## PC P-42:4

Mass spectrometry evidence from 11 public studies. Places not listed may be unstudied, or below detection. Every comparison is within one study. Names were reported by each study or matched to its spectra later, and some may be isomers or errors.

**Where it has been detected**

- blood plasma (Homo sapiens) — 4 studies
- blood serum (Homo sapiens) — 3 studies
- SKOV3IP1 cells (Homo sapiens) — 1 study
- umbilical cord blood plasma (Homo sapiens) — 1 study
- cord blood plasma (Homo sapiens) — 1 study
- ear skin (Mus musculus) — 1 study
- distal colon (Rattus norvegicus) — 1 study
- cultured cells (Trypanosoma brucei brucei) — 1 study

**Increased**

- ear skin of mice at 10 weeks of age; Spade vs wild type at 10 weeks: 3.3x (n=3)